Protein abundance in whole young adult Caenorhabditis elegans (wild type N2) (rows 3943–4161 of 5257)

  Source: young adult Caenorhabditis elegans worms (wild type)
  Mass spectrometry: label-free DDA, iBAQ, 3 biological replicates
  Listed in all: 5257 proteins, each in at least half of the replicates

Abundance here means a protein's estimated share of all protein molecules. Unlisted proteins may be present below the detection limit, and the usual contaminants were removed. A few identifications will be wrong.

{"Symbol": "rabx-5", "Protein name": "Rab5 GDP/GTP exchange factor", "Share (ppm)": 5.7, "Found in": "3/3"}
{"Symbol": "cogc-3", "Protein name": "Conserved oligomeric Golgi complex subunit 3", "Share (ppm)": 5.7, "Found in": "3/3"}
{"Symbol": "CELE_F07A11.4", "Protein name": "Ubiquitin carboxyl-terminal hydrolase", "Share (ppm)": 5.7, "Found in": "3/3"}
{"Symbol": "rsy-1", "Protein name": "Arginine/serine-rich protein PNISR", "Share (ppm)": 5.6, "Found in": "3/3"}
{"Symbol": "egl-8", "Protein name": "1-phosphatidylinositol 4,5-bisphosphate phosphodiesterase beta egl-8", "Share (ppm)": 5.6, "Found in": "3/3"}
{"Symbol": "popl-5", "Protein name": "Ribonuclease P/MRP protein subunit POP5", "Share (ppm)": 5.6, "Found in": "3/3"}
{"Symbol": "skr-15", "Protein name": "Skp1-related protein", "Share (ppm)": 5.6, "Found in": "3/3"}
{"Symbol": "CELE_T19D12.1", "Protein name": "VWFA domain-containing protein", "Share (ppm)": 5.6, "Found in": "3/3"}
{"Symbol": "apc-2", "Protein name": "Anaphase-promoting complex subunit 2", "Share (ppm)": 5.6, "Found in": "3/3"}
{"Symbol": "mtrf-1L", "Protein name": "Probable peptide chain release factor 1, mitochondrial", "Share (ppm)": 5.6, "Found in": "3/3"}
{"Symbol": "CELE_F57B10.8", "Protein name": "Activator of basal transcription 1", "Share (ppm)": 5.6, "Found in": "3/3"}
{"Symbol": "pfd-4", "Protein name": "Probable prefoldin subunit 4", "Share (ppm)": 5.6, "Found in": "3/3"}
{"Symbol": "smg-8", "Protein name": "Nonsense-mediated mRNA decay factor SMG8", "Share (ppm)": 5.6, "Found in": "3/3"}
{"Symbol": "CELE_T12B3.2", "Protein name": "Major facilitator superfamily (MFS) profile domain-containing protein", "Share (ppm)": 5.6, "Found in": "3/3"}
{"Symbol": "CELE_T20F7.1", "Protein name": "C2H2-type domain-containing protein", "Share (ppm)": 5.6, "Found in": "3/3"}
{"Symbol": "lsy-27", "Protein name": "Zinc finger protein lsy-27", "Share (ppm)": 5.6, "Found in": "3/3"}
{"Symbol": "shc-1", "Protein name": "SHC-transforming protein homolog 1", "Share (ppm)": 5.6, "Found in": "3/3"}
{"Symbol": "B0035.13", "Protein name": "Fungal lipase-type domain-containing protein", "Share (ppm)": 5.6, "Found in": "3/3"}
{"Symbol": "nse-1", "Protein name": "Phorbol-ester/DAG-type domain-containing protein", "Share (ppm)": 5.6, "Found in": "3/3"}
{"Symbol": "C17H12.8", "Protein name": "CUB-like domain-containing protein", "Share (ppm)": 5.6, "Found in": "3/3"}
{"Symbol": "gld-1", "Protein name": "Female germline-specific tumor suppressor gld-1", "Share (ppm)": 5.6, "Found in": "3/3"}
{"Symbol": "ceh-20", "Protein name": "Homeobox protein ceh-20", "Share (ppm)": 5.6, "Found in": "3/3"}
{"Symbol": "CELE_K09A9.6", "Protein name": "Aspartyl/asparaginy/proline hydroxylase domain-containing protein", "Share (ppm)": 5.5, "Found in": "3/3"}
{"Symbol": "pis-1", "Protein name": "PAX-interacting protein 1", "Share (ppm)": 5.5, "Found in": "3/3"}
{"Symbol": "nish-1", "Protein name": "PX domain-containing protein", "Share (ppm)": 5.5, "Found in": "3/3"}
{"Symbol": "uncp-18", "Protein name": "Syntaxin-binding protein 1", "Share (ppm)": 5.5, "Found in": "3/3"}
{"Symbol": "iglr-2", "Protein name": "Immunoglobulin domain and leucine-rich repeat-containing protein 2", "Share (ppm)": 5.5, "Found in": "3/3"}
{"Symbol": "jhdm-1", "Protein name": "JmjC domain-containing histone demethylation protein 1", "Share (ppm)": 5.5, "Found in": "3/3"}
{"Symbol": "cdk-12", "Protein name": "Cyclin-dependent kinase 12", "Share (ppm)": 5.5, "Found in": "3/3"}
{"Symbol": "maph-1.3", "Protein name": "Microtubule-associated protein futsch", "Share (ppm)": 5.5, "Found in": "3/3"}
{"Symbol": "gpcp-2", "Protein name": "Putative glycerophosphocholine phosphodiesterase GPCPD1 homolog 2", "Share (ppm)": 5.5, "Found in": "3/3"}
{"Symbol": "spe-5", "Protein name": "V-type proton ATPase subunit B 2", "Share (ppm)": 5.5, "Found in": "3/3"}
{"Symbol": "dhs-5", "Protein name": "Uncharacterized oxidoreductase dhs-5", "Share (ppm)": 5.5, "Found in": "3/3"}
{"Symbol": "CELE_Y110A7A.9", "Protein name": "WD repeat-containing protein 11", "Share (ppm)": 5.5, "Found in": "3/3"}
{"Symbol": "CELE_H43I07.1", "Protein name": "OPA3-like protein", "Share (ppm)": 5.5, "Found in": "3/3"}
{"Symbol": "mboa-2", "Protein name": "O-acyltransferase", "Share (ppm)": 5.5, "Found in": "3/3"}
{"Symbol": "CELE_Y39B6A.10", "Protein name": "Uncharacterized protein", "Share (ppm)": 5.5, "Found in": "3/3"}
{"Symbol": "pgp-1", "Protein name": "Multidrug resistance protein pgp-1", "Share (ppm)": 5.5, "Found in": "3/3"}
{"Symbol": "rle-1", "Protein name": "Regulation of longevity by E3 ubiquitin-protein ligase", "Share (ppm)": 5.5, "Found in": "3/3"}
{"Symbol": "tra-3", "Protein name": "Calpain-5", "Share (ppm)": 5.5, "Found in": "3/3"}
{"Symbol": "CELE_Y66H1A.5", "Protein name": "Saposin B-type domain-containing protein", "Share (ppm)": 5.5, "Found in": "3/3"}
{"Symbol": "ppgn-1", "Protein name": "AAA+ ATPase domain-containing protein", "Share (ppm)": 5.5, "Found in": "3/3"}
{"Symbol": "exoc-8", "Protein name": "Exocyst component Exo84 C-terminal domain-containing protein", "Share (ppm)": 5.5, "Found in": "3/3"}
{"Symbol": "CELE_F32D1.7", "Protein name": "Protein lilliputian", "Share (ppm)": 5.5, "Found in": "3/3"}
{"Symbol": "metl-1", "Protein name": "tRNA (guanine-N(7)-)-methyltransferase", "Share (ppm)": 5.4, "Found in": "3/3"}
{"Symbol": "chaf-2", "Protein name": "CAF1B/HIR1 beta-propeller domain-containing protein", "Share (ppm)": 5.4, "Found in": "3/3"}
{"Symbol": "gsto-1", "Protein name": "Glutathione transferase omega-1", "Share (ppm)": 5.4, "Found in": "3/3"}
{"Symbol": "inx-14", "Protein name": "Innexin-14", "Share (ppm)": 5.4, "Found in": "3/3"}
{"Symbol": "CELE_Y56A3A.31", "Protein name": "SOSS complex subunit A homolog", "Share (ppm)": 5.4, "Found in": "3/3"}
{"Symbol": "mboa-7", "Protein name": "Membrane-bound acylglycerophosphatidylinositol O-acyltransferase mboa-7", "Share (ppm)": 5.4, "Found in": "3/3"}
{"Symbol": "cpf-2", "Protein name": "RRM domain-containing protein", "Share (ppm)": 5.4, "Found in": "3/3"}
{"Symbol": "mrps-21", "Protein name": "Mitochondrial Ribosomal Protein, Small", "Share (ppm)": 5.4, "Found in": "3/3"}
{"Symbol": "tag-353", "Protein name": "Ubiquitin-like domain-containing protein", "Share (ppm)": 5.4, "Found in": "3/3"}
{"Symbol": "egl-9", "Protein name": "Hypoxia-inducible factor prolyl hydroxylase", "Share (ppm)": 5.4, "Found in": "3/3"}
{"Symbol": "cbp-1", "Protein name": "Protein cbp-1", "Share (ppm)": 5.4, "Found in": "3/3"}
{"Symbol": "ZK1098.2", "Protein name": "Uncharacterized protein ZK1098.2", "Share (ppm)": 5.4, "Found in": "3/3"}
{"Symbol": "usp-48", "Protein name": "Ubiquitin carboxyl-terminal hydrolase usp-48", "Share (ppm)": 5.4, "Found in": "3/3"}
{"Symbol": "cps-6", "Protein name": "Endonuclease G, mitochondrial", "Share (ppm)": 5.3, "Found in": "3/3"}
{"Symbol": "CELE_T23G11.4", "Protein name": "Hepatocellular carcinoma-associated antigen 59", "Share (ppm)": 5.3, "Found in": "2/3"}
{"Symbol": "pdp-1", "Protein name": "PPM-type phosphatase domain-containing protein", "Share (ppm)": 5.3, "Found in": "3/3"}
{"Symbol": "bpl-1", "Protein name": "BPL/LPL catalytic domain-containing protein", "Share (ppm)": 5.3, "Found in": "3/3"}
{"Symbol": "hira-1", "Protein name": "Protein HIRA", "Share (ppm)": 5.3, "Found in": "3/3"}
{"Symbol": "rbm-25", "Protein name": "RRM domain-containing protein", "Share (ppm)": 5.3, "Found in": "3/3"}
{"Symbol": "strd-1", "Protein name": "STE20-related kinase adapter protein strd-1", "Share (ppm)": 5.3, "Found in": "3/3"}
{"Symbol": "orc-2", "Protein name": "Origin recognition complex subunit 2", "Share (ppm)": 5.3, "Found in": "3/3"}
{"Symbol": "C49A9.5", "Protein name": "Uncharacterized protein", "Share (ppm)": 5.3, "Found in": "3/3"}
{"Symbol": "C01G5.5", "Protein name": "NADP-dependent oxidoreductase domain-containing protein", "Share (ppm)": 5.3, "Found in": "3/3"}
{"Symbol": "phm-2", "Protein name": "Pharyngeal muscle protein 2", "Share (ppm)": 5.3, "Found in": "3/3"}
{"Symbol": "ptrn-1", "Protein name": "Patronin (microtubule-binding protein) homolog", "Share (ppm)": 5.3, "Found in": "3/3"}
{"Symbol": "C17H12.2", "Protein name": "Mab-21 domain-containing protein", "Share (ppm)": 5.3, "Found in": "3/3"}
{"Symbol": "ctsa-4.2", "Protein name": "Carboxypeptidase", "Share (ppm)": 5.3, "Found in": "3/3"}
{"Symbol": "mig-22", "Protein name": "Chondroitin sulfate synthase mig-22", "Share (ppm)": 5.3, "Found in": "3/3"}
{"Symbol": "C09F5.1", "Protein name": "BRICHOS domain-containing protein C09F5.1", "Share (ppm)": 5.2, "Found in": "3/3"}
{"Symbol": "C34H4.1", "Protein name": "Amine oxidase", "Share (ppm)": 5.2, "Found in": "3/3"}
{"Symbol": "mex-3", "Protein name": "K Homology domain-containing protein", "Share (ppm)": 5.2, "Found in": "3/3"}
{"Symbol": "CELE_F22G12.4", "Protein name": "ANK_REP_REGION domain-containing protein", "Share (ppm)": 5.2, "Found in": "3/3"}
{"Symbol": "riok-3", "Protein name": "Serine/threonine-protein kinase RIO3", "Share (ppm)": 5.2, "Found in": "3/3"}
{"Symbol": "sir-2.1", "Protein name": "NAD-dependent protein deacetylase sir-2.1", "Share (ppm)": 5.2, "Found in": "3/3"}
{"Symbol": "Y110A7A.11", "Protein name": "Vesicle transport protein USE1", "Share (ppm)": 5.2, "Found in": "3/3"}
{"Symbol": "arrd-11", "Protein name": "Arrestin C-terminal-like domain-containing protein", "Share (ppm)": 5.2, "Found in": "3/3"}
{"Symbol": "ipmk-1", "Protein name": "Kinase", "Share (ppm)": 5.2, "Found in": "3/3"}
{"Symbol": "egg-6", "Protein name": "Leucine-rich repeat-containing protein egg-6", "Share (ppm)": 5.2, "Found in": "3/3"}
{"Symbol": "H2KZ80", "Protein name": "Non-specific protein-tyrosine kinase", "Share (ppm)": 5.2, "Found in": "3/3"}
{"Symbol": "chd-7", "Protein name": "Chromodomain and Helicase Domain protein", "Share (ppm)": 5.2, "Found in": "3/3"}
{"Symbol": "F32A5.4", "Protein name": "Uncharacterized protein F32A5.4", "Share (ppm)": 5.2, "Found in": "2/3"}
{"Symbol": "dscc-1", "Protein name": "Sister chromatid cohesion protein DCC1", "Share (ppm)": 5.1, "Found in": "3/3"}
{"Symbol": "inpp-4b", "Protein name": "Inositol polyphosphate-4-phosphatase", "Share (ppm)": 5.1, "Found in": "3/3"}
{"Symbol": "col-143", "Protein name": "Nematode cuticle collagen N-terminal domain-containing protein", "Share (ppm)": 5.1, "Found in": "3/3"}
{"Symbol": "twk-49", "Protein name": "Potassium channel domain-containing protein", "Share (ppm)": 5.1, "Found in": "3/3"}
{"Symbol": "CELE_ZC376.8", "Protein name": "Uncharacterized protein", "Share (ppm)": 5.1, "Found in": "2/3"}
{"Symbol": "algn-7", "Protein name": "UDP-N-acetylglucosamine--dolichyl-phosphate N-acetylglucosaminephosphotransferase", "Share (ppm)": 5.1, "Found in": "3/3"}
{"Symbol": "rnp-8", "Protein name": "RRM domain-containing protein", "Share (ppm)": 5.1, "Found in": "3/3"}
{"Symbol": "ztf-9", "Protein name": "C2H2-type domain-containing protein", "Share (ppm)": 5.1, "Found in": "3/3"}
{"Symbol": "btbd-10", "Protein name": "BTB domain-containing protein", "Share (ppm)": 5.1, "Found in": "3/3"}
{"Symbol": "C42C1.8", "Protein name": "MFS domain-containing protein", "Share (ppm)": 5.1, "Found in": "3/3"}
{"Symbol": "haf-2", "Protein name": "ABC-type antigen peptide transporter", "Share (ppm)": 5.1, "Found in": "3/3"}
{"Symbol": "C34C12.6", "Protein name": "CRAL-TRIO domain-containing protein C34C12.6", "Share (ppm)": 5.1, "Found in": "3/3"}
{"Symbol": "ugt-1", "Protein name": "glucuronosyltransferase", "Share (ppm)": 5.1, "Found in": "3/3"}
{"Symbol": "CELE_T23G7.3", "Protein name": "G-patch domain-containing protein", "Share (ppm)": 5.1, "Found in": "3/3"}
{"Symbol": "CELE_F08F8.9", "Protein name": "Uncharacterized protein", "Share (ppm)": 5.1, "Found in": "3/3"}
{"Symbol": "arrd-17", "Protein name": "Arrestin domain-containing protein 17", "Share (ppm)": 5.1, "Found in": "3/3"}
{"Symbol": "enpp-1", "Protein name": "Ectonucleotide pyrophosphatase/phosphodiesterase C27A7.1", "Share (ppm)": 5.1, "Found in": "3/3"}
{"Symbol": "CELE_F54E12.2", "Protein name": "Transcription termination factor 2", "Share (ppm)": 5.1, "Found in": "3/3"}
{"Symbol": "C08F8.3", "Protein name": "Uncharacterized protein", "Share (ppm)": 5.1, "Found in": "3/3"}
{"Symbol": "vps-15", "Protein name": "non-specific serine/threonine protein kinase", "Share (ppm)": 5.1, "Found in": "3/3"}
{"Symbol": "CELE_Y71G12B.25", "Protein name": "Major facilitator superfamily (MFS) profile domain-containing protein", "Share (ppm)": 5.1, "Found in": "3/3"}
{"Symbol": "CELE_K07A1.5", "Protein name": "Dauer Up-Regulated", "Share (ppm)": 5, "Found in": "3/3"}
{"Symbol": "clec-56", "Protein name": "C-type LECtin", "Share (ppm)": 5, "Found in": "2/3"}
{"Symbol": "gfl-1", "Protein name": "YEATS domain-containing protein", "Share (ppm)": 5, "Found in": "3/3"}
{"Symbol": "F44E2.4", "Protein name": "Uncharacterized protein F44E2.4", "Share (ppm)": 5, "Found in": "3/3"}
{"Symbol": "cpn-2", "Protein name": "Transgelin", "Share (ppm)": 5, "Found in": "3/3"}
{"Symbol": "wdr-48", "Protein name": "WD repeat-containing protein 48 homolog", "Share (ppm)": 5, "Found in": "3/3"}
{"Symbol": "lin-8", "Protein name": "Protein lin-8", "Share (ppm)": 5, "Found in": "3/3"}
{"Symbol": "aak-1", "Protein name": "5'-AMP-activated protein kinase catalytic subunit alpha-1", "Share (ppm)": 5, "Found in": "3/3"}
{"Symbol": "CELE_Y43C5A.2", "Protein name": "Fibrinogen C-terminal domain-containing protein", "Share (ppm)": 5, "Found in": "3/3"}
{"Symbol": "plpp-1.2", "Protein name": "Phospholipid phosphatase homolog 1.2 homolog", "Share (ppm)": 5, "Found in": "3/3"}
{"Symbol": "CELE_Y6B3B.9", "Protein name": "C2H2-type domain-containing protein", "Share (ppm)": 5, "Found in": "3/3"}
{"Symbol": "ndg-4", "Protein name": "Nose resistant-to-fluoxetine protein N-terminal domain-containing protein", "Share (ppm)": 5, "Found in": "3/3"}
{"Symbol": "gex-3", "Protein name": "Membrane-associated protein gex-3", "Share (ppm)": 5, "Found in": "3/3"}
{"Symbol": "CELE_F41C3.8", "Protein name": "MARVEL domain-containing protein", "Share (ppm)": 5, "Found in": "3/3"}
{"Symbol": "ubc-23", "Protein name": "UAS domain-containing protein", "Share (ppm)": 5, "Found in": "3/3"}
{"Symbol": "CELE_Y61A9LA.3", "Protein name": "C2H2-type domain-containing protein", "Share (ppm)": 5, "Found in": "3/3"}
{"Symbol": "cdk-11.1", "Protein name": "Cyclin-dependent kinase 11.1", "Share (ppm)": 5, "Found in": "3/3"}
{"Symbol": "CELE_F35A5.8", "Protein name": "SH3 domain-containing GRB2-like protein B1", "Share (ppm)": 5, "Found in": "3/3"}
{"Symbol": "vps-34", "Protein name": "Phosphatidylinositol 3-kinase catalytic subunit type 3", "Share (ppm)": 5, "Found in": "3/3"}
{"Symbol": "C01G8.1", "Protein name": "Uncharacterized protein", "Share (ppm)": 5, "Found in": "3/3"}
{"Symbol": "C18F10.7", "Protein name": "Ankyrin repeat domain-containing protein", "Share (ppm)": 5, "Found in": "3/3"}
{"Symbol": "cyp-29a2", "Protein name": "Cytochrome P450", "Share (ppm)": 5, "Found in": "3/3"}
{"Symbol": "frm-5.1", "Protein name": "Protein kinase domain-containing protein", "Share (ppm)": 5, "Found in": "3/3"}
{"Symbol": "rnf-121", "Protein name": "E3 ubiquitin ligase rnf-121", "Share (ppm)": 4.9, "Found in": "3/3"}
{"Symbol": "mbk-1", "Protein name": "Dual specificity tyrosine-phosphorylation-regulated kinase mbk-1", "Share (ppm)": 4.9, "Found in": "3/3"}
{"Symbol": "CELE_F55F10.1", "Protein name": "Midasin", "Share (ppm)": 4.9, "Found in": "3/3"}
{"Symbol": "ulp-1", "Protein name": "Sentrin-specific protease", "Share (ppm)": 4.9, "Found in": "3/3"}
{"Symbol": "CELE_R193.2", "Protein name": "VWFA domain-containing protein", "Share (ppm)": 4.9, "Found in": "3/3"}
{"Symbol": "mdf-1", "Protein name": "MAD (Yeast Mitosis arrest DeFicient) related", "Share (ppm)": 4.9, "Found in": "3/3"}
{"Symbol": "O44920", "Protein name": "", "Share (ppm)": 4.9, "Found in": "3/3"}
{"Symbol": "grp-1", "Protein name": "GTP exchange factor for ARFs 1", "Share (ppm)": 4.9, "Found in": "3/3"}
{"Symbol": "thoc-2", "Protein name": "THO complex subunit 2", "Share (ppm)": 4.9, "Found in": "3/3"}
{"Symbol": "mrp-1", "Protein name": "ABC-type glutathione-S-conjugate transporter", "Share (ppm)": 4.9, "Found in": "3/3"}
{"Symbol": "gln-2", "Protein name": "Probable glutamine synthetase", "Share (ppm)": 4.9, "Found in": "3/3"}
{"Symbol": "CELE_VC5.2", "Protein name": "Laminin EGF-like domain-containing protein", "Share (ppm)": 4.9, "Found in": "3/3"}
{"Symbol": "sta-1", "Protein name": "Signal transducer and activator of transcription 1", "Share (ppm)": 4.9, "Found in": "3/3"}
{"Symbol": "nanp-1", "Protein name": "Phosphoglycolate phosphatase", "Share (ppm)": 4.9, "Found in": "3/3"}
{"Symbol": "C28C12.12", "Protein name": "DUF4806 domain-containing protein", "Share (ppm)": 4.9, "Found in": "3/3"}
{"Symbol": "sql-1", "Protein name": "GRIP domain-containing protein", "Share (ppm)": 4.9, "Found in": "3/3"}
{"Symbol": "C06B8.2", "Protein name": "Alpha-1,6-mannosyl-glycoprotein 6-beta-N-acetylglucosaminyltransferase", "Share (ppm)": 4.9, "Found in": "3/3"}
{"Symbol": "vps-16", "Protein name": "Vacuolar protein sorting-associated protein 16 homolog", "Share (ppm)": 4.8, "Found in": "3/3"}
{"Symbol": "sel-12", "Protein name": "Presenilin sel-12", "Share (ppm)": 4.8, "Found in": "3/3"}
{"Symbol": "cul-5", "Protein name": "Cullin-5", "Share (ppm)": 4.8, "Found in": "3/3"}
{"Symbol": "rheb-1", "Protein name": "GTP-binding protein Rheb homolog 1", "Share (ppm)": 4.8, "Found in": "3/3"}
{"Symbol": "CELE_T19A6.1", "Protein name": "PQ-loop repeat-containing protein 1", "Share (ppm)": 4.8, "Found in": "3/3"}
{"Symbol": "tsp-21", "Protein name": "Tetraspanin-21", "Share (ppm)": 4.8, "Found in": "3/3"}
{"Symbol": "CELE_T05E12.3", "Protein name": "BTB domain-containing protein", "Share (ppm)": 4.8, "Found in": "3/3"}
{"Symbol": "gld-2", "Protein name": "Poly(A) RNA polymerase gld-2", "Share (ppm)": 4.8, "Found in": "3/3"}
{"Symbol": "CELE_Y53C12A.10", "Protein name": "tRNA-uridine aminocarboxypropyltransferase 1", "Share (ppm)": 4.8, "Found in": "3/3"}
{"Symbol": "trxr-2", "Protein name": "Probable glutathione reductase 2", "Share (ppm)": 4.8, "Found in": "3/3"}
{"Symbol": "CELE_F45F2.10", "Protein name": "ANK_REP_REGION domain-containing protein", "Share (ppm)": 4.8, "Found in": "3/3"}
{"Symbol": "W03G11.3", "Protein name": "Putative alpha-L-fucosidase", "Share (ppm)": 4.8, "Found in": "3/3"}
{"Symbol": "esyt-2", "Protein name": "", "Share (ppm)": 4.8, "Found in": "3/3"}
{"Symbol": "mog-3", "Protein name": "Pre-mRNA-splicing factor CWC25 homolog", "Share (ppm)": 4.8, "Found in": "3/3"}
{"Symbol": "clec-222", "Protein name": "C-type LECtin", "Share (ppm)": 4.8, "Found in": "3/3"}
{"Symbol": "gtf-2h1", "Protein name": "BSD domain-containing protein", "Share (ppm)": 4.8, "Found in": "3/3"}
{"Symbol": "shc-3", "Protein name": "SH2 domain-containing protein", "Share (ppm)": 4.8, "Found in": "3/3"}
{"Symbol": "npp-11", "Protein name": "Nsp1_C domain-containing protein", "Share (ppm)": 4.8, "Found in": "3/3"}
{"Symbol": "dur-1", "Protein name": "Dauer Up-Regulated", "Share (ppm)": 4.8, "Found in": "3/3"}
{"Symbol": "C04F5.8", "Protein name": "tRNA (guanine(46)-N(7))-methyltransferase", "Share (ppm)": 4.8, "Found in": "3/3"}
{"Symbol": "eng-1", "Protein name": "Mannosyl-glycoprotein endo-beta-N-acetylglucosaminidase", "Share (ppm)": 4.8, "Found in": "3/3"}
{"Symbol": "tpa-1", "Protein name": "Protein kinase C-like 1", "Share (ppm)": 4.7, "Found in": "3/3"}
{"Symbol": "pigv-1", "Protein name": "GPI mannosyltransferase pigv-1", "Share (ppm)": 4.7, "Found in": "3/3"}
{"Symbol": "mel-46", "Protein name": "ATP-dependent RNA helicase", "Share (ppm)": 4.7, "Found in": "3/3"}
{"Symbol": "sptf-3", "Protein name": "Specificity protein transcription factor 3", "Share (ppm)": 4.7, "Found in": "3/3"}
{"Symbol": "utx-1", "Protein name": "JmjC domain-containing protein", "Share (ppm)": 4.7, "Found in": "3/3"}
{"Symbol": "fbxa-156", "Protein name": "F-box domain-containing protein", "Share (ppm)": 4.7, "Found in": "3/3"}
{"Symbol": "CELE_F58D5.7", "Protein name": "Uncharacterized protein", "Share (ppm)": 4.7, "Found in": "3/3"}
{"Symbol": "CELE_R10E9.2", "Protein name": "Major sperm protein", "Share (ppm)": 4.7, "Found in": "2/3"}
{"Symbol": "dhs-15", "Protein name": "DeHydrogenases, Short chain", "Share (ppm)": 4.7, "Found in": "3/3"}
{"Symbol": "B0432.10", "Protein name": "Lant_dehydr_C domain-containing protein", "Share (ppm)": 4.7, "Found in": "3/3"}
{"Symbol": "panl-2", "Protein name": "PolyA-specific ribonuclease subunit panl-2", "Share (ppm)": 4.7, "Found in": "3/3"}
{"Symbol": "C35A5.11", "Protein name": "DUF281 domain-containing protein", "Share (ppm)": 4.7, "Found in": "3/3"}
{"Symbol": "acl-3", "Protein name": "Tafazzin family protein", "Share (ppm)": 4.6, "Found in": "3/3"}
{"Symbol": "exos-2", "Protein name": "Exosome complex component RRP4 homolog", "Share (ppm)": 4.6, "Found in": "3/3"}
{"Symbol": "CELE_T08B6.9", "Protein name": "Secreted protein", "Share (ppm)": 4.6, "Found in": "3/3"}
{"Symbol": "CELE_F54D8.6", "Protein name": "C2H2-type domain-containing protein", "Share (ppm)": 4.6, "Found in": "3/3"}
{"Symbol": "lsy-2", "Protein name": "Zinc finger protein lsy-2", "Share (ppm)": 4.6, "Found in": "3/3"}
{"Symbol": "catp-3", "Protein name": "Cation-transporting P-type ATPase N-terminal domain-containing protein", "Share (ppm)": 4.6, "Found in": "3/3"}
{"Symbol": "vps-18", "Protein name": "Vacuolar protein sorting-associated protein 18 homolog", "Share (ppm)": 4.6, "Found in": "3/3"}
{"Symbol": "CELE_M70.3", "Protein name": "Domain of unknown function WSN domain-containing protein", "Share (ppm)": 4.6, "Found in": "3/3"}
{"Symbol": "acl-4", "Protein name": "Phospholipid/glycerol acyltransferase domain-containing protein", "Share (ppm)": 4.6, "Found in": "3/3"}
{"Symbol": "CELE_F08F3.4", "Protein name": "L-threonine 3-dehydrogenase, mitochondrial", "Share (ppm)": 4.6, "Found in": "3/3"}
{"Symbol": "jac-1", "Protein name": "Juxtamembrane domain-associated catenin", "Share (ppm)": 4.6, "Found in": "3/3"}
{"Symbol": "ptr-21", "Protein name": "SSD domain-containing protein", "Share (ppm)": 4.6, "Found in": "3/3"}
{"Symbol": "CELE_F17C11.4", "Protein name": "OB domain-containing protein", "Share (ppm)": 4.6, "Found in": "3/3"}
{"Symbol": "eri-1", "Protein name": "3'-5' exonuclease eri-1", "Share (ppm)": 4.6, "Found in": "3/3"}
{"Symbol": "acl-6", "Protein name": "Probable glycerol-3-phosphate acyltransferase, mitochondrial", "Share (ppm)": 4.6, "Found in": "3/3"}
{"Symbol": "CELE_Y48C3A.20", "Protein name": "tRNA pseudouridine(55) synthase", "Share (ppm)": 4.6, "Found in": "3/3"}
{"Symbol": "dys-1", "Protein name": "Dystrophin-1", "Share (ppm)": 4.6, "Found in": "3/3"}
{"Symbol": "dct-6", "Protein name": "Protein dct-6", "Share (ppm)": 4.6, "Found in": "3/3"}
{"Symbol": "C14B1.8", "Protein name": "FGFR1 oncogene partner 2 homolog", "Share (ppm)": 4.6, "Found in": "3/3"}
{"Symbol": "C26C6.9", "Protein name": "GOLD domain-containing protein", "Share (ppm)": 4.5, "Found in": "3/3"}
{"Symbol": "sulp-7", "Protein name": "Anion transporter SULP-7d", "Share (ppm)": 4.5, "Found in": "3/3"}
{"Symbol": "gldi-9", "Protein name": "Actin interacting protein 3-like C-terminal domain-containing protein", "Share (ppm)": 4.5, "Found in": "3/3"}
{"Symbol": "fkb-4", "Protein name": "Peptidyl-prolyl cis-trans isomerase", "Share (ppm)": 4.5, "Found in": "3/3"}
{"Symbol": "C02G6.2", "Protein name": "Insulin-degrading enzyme", "Share (ppm)": 4.5, "Found in": "3/3"}
{"Symbol": "tcab-1", "Protein name": "WD_REPEATS_REGION domain-containing protein", "Share (ppm)": 4.5, "Found in": "3/3"}
{"Symbol": "cnt-2", "Protein name": "Arf-GAP with ANK repeat and PH domain-containing protein cnt-2", "Share (ppm)": 4.5, "Found in": "3/3"}
{"Symbol": "CELE_F33G12.3", "Protein name": "DUF1308 domain-containing protein", "Share (ppm)": 4.5, "Found in": "3/3"}
{"Symbol": "glel-1", "Protein name": "RanBD1 domain-containing protein", "Share (ppm)": 4.5, "Found in": "3/3"}
{"Symbol": "smc-5", "Protein name": "Structural maintenance of chromosomes protein 5", "Share (ppm)": 4.5, "Found in": "3/3"}
{"Symbol": "cnt-1", "Protein name": "Arf-GAP with ANK repeat and PH domain-containing protein cnt-1", "Share (ppm)": 4.5, "Found in": "3/3"}
{"Symbol": "dpy-17", "Protein name": "Cuticle collagen dpy-17", "Share (ppm)": 4.5, "Found in": "2/3"}
{"Symbol": "CELE_Y43F8A.2", "Protein name": "Lipoprotein", "Share (ppm)": 4.5, "Found in": "3/3"}
{"Symbol": "mat-1", "Protein name": "Cell division cycle protein 27 homolog", "Share (ppm)": 4.5, "Found in": "3/3"}
{"Symbol": "CELE_Y48G8AL.13", "Protein name": "TLC domain-containing protein", "Share (ppm)": 4.5, "Found in": "3/3"}
{"Symbol": "clk-1", "Protein name": "NADPH-dependent 3-demethoxyubiquinone 3-hydroxylase, mitochondrial", "Share (ppm)": 4.5, "Found in": "2/3"}
{"Symbol": "CELE_Y53C10A.6", "Protein name": "Uncharacterized protein", "Share (ppm)": 4.5, "Found in": "3/3"}
{"Symbol": "pigt-1", "Protein name": "Phosphatidylinositol glycan, class T", "Share (ppm)": 4.5, "Found in": "3/3"}
{"Symbol": "ints-13", "Protein name": "Protein asunder", "Share (ppm)": 4.5, "Found in": "3/3"}
{"Symbol": "CELE_Y41C4A.9", "Protein name": "Digestive organ expansion factor homolog", "Share (ppm)": 4.4, "Found in": "3/3"}
{"Symbol": "vep-1", "Protein name": "Myb-like domain-containing protein", "Share (ppm)": 4.4, "Found in": "3/3"}